Equus caballus SMC1A, Structural maintenance of chromosomes protein [A0A5F5PWV0]

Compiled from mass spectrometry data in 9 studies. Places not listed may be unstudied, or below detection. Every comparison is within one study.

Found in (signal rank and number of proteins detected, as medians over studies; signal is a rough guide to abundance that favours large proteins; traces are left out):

• right atrium [no. 140 of 3000 (1 study)]
• left ventricle [no. 160 of 2700 (1 study)]
• left atrium [no. 210 of 2800 (2 studies, 130 to 290)]
• sperm [no. 80 of 190 (2 studies, 60 to 100)]
• dental pulp [no. 220 of 880 (1 study)]
• endometrium [no. 330 of 2000 (1 study)]
• myofibroblasts [no. 740 of 3200 (1 study)]
• articular cartilage [no. 1200 of 3000 (1 study)]
• superficial digital flexor tendon [no. 1700 of 4600 (1 study)]
• deep digital flexor tendon [no. 1700 of 3900 (1 study)]
• common digital extensor tendon [no. 1800 of 3800 (1 study)]